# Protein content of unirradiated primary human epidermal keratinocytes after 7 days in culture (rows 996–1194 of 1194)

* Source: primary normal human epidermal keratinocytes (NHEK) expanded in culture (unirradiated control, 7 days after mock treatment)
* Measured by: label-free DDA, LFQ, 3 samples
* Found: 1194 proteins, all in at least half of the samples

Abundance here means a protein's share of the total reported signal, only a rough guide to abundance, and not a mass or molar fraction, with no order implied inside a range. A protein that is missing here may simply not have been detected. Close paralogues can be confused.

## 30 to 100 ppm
* ACADM
* ACOT13
* ADPRS
* AFG3L2
* ALDH18A1
* ALDH1A1
* ALDH3A2
* AP1B1
* AP2A2
* ARSA
* ATP6V0A1
* ATXN2L
* BANF1
* CAB39
* CACYBP
* CAPNS2
* CAPRIN1
* CASP1
* CAT
* CHMP4B
* CHMP5
* COPG1
* COPS6
* CUTA
* DCTN4
* DDX5
* DDX60
* DENR
* DHX9
* DUSP3
* EGFR
* EIF2AK2
* EIF3M
* EMD
* ENDOD1
* ENOPH1
* ETF1
* FAM114A1
* FAM83B
* FAM83H
* FN1
* FUBP1
* FUBP3
* G3BP2
* GCN1
* GIPC1
* GLB1
* GSK3B
* HUWE1
* IDH3G
* IGF2BP3
* IMMT
* IMPDH2
* INF2
* IPO5
* ITGAV
* KLC3
* KPNA6/KPNA5
* LMNB2
* LONP1
* LPP
* MAP2K1
* MAVS
* MICALL1
* MPI
* MTDH
* MTHFD1
* MVD
* MVK
* MYO1E
* MYO5A
* NAE1
* NCKAP1
* NHERF1
* NIT1
* NMT1
* NQO1
* NT5C2
* NT5E
* NUCB1
* OXCT1
* PACSIN2
* PAWR
* PCK2
* PDLIM2
* PFDN6
* PGM2
* PITRM1
* PLCD1
* PMPCA
* PMPCB
* PPME1
* PPP1R12A
* PPP3CA/PPP3CB
* PRKAR2A
* PSMD9
* PTPN1
* PTRH2
* PURA
* RAB21
* RBBP4
* REXO2
* RPE
* RSU1
* SAMD9
* SEC24C
* SEPTIN10
* SERPINB8
* SH3KBP1
* SLC25A1
* SLIRP
* SNRNP70
* SQSTM1
* SRP72
* SRSF1
* STAMBP
* STIM1
* STX7
* SUCLG2
* TAPBP
* TIMM13
* TOMM22
* TPD52
* TRAP1
* TRIP10
* TSG101
* TSN
* TWF2
* TXNRD1
* U2AF2
* UBAP2L
* UBE2M
* UFD1
* USP9X
* VBP1
* VPS28
* VWA5A
* YAP1

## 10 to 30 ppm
* ALDH16A1
* AP1G1
* AP3D1
* ARF6
* BAX
* BCLAF1
* CCDC124
* CDKN2A
* CRIP2
* CUL3
* DBT
* DTX3L
* DYNC1LI1
* EFTUD2
* EIF2B3
* EIF4G2
* EPHX1
* FDXR
* GBP6
* GSDMA
* HEBP1
* HMGCL
* HSD17B8
* HSPA4L
* ITGA5
* IVNS1ABP
* KGD4
* KHSRP
* LACTB
* LRRFIP2
* LUZP1
* MFGE8
* MPRIP
* NAXE
* NOP56
* NOP58
* NRBP1
* OPTN
* OXSR1
* PDCD4
* PFKM
* PI4K2A
* PLAA
* PMM2
* PPP5C
* PRMT5
* RAI14
* RAP2B
* RBM14
* RIC8A
* RUFY1
* SERPINB7
* SERPINE2
* SRRM2
* STAT3
* SVIL
* TFRC
* TIPRL
* TOR1AIP1
* UBR4
* WDFY1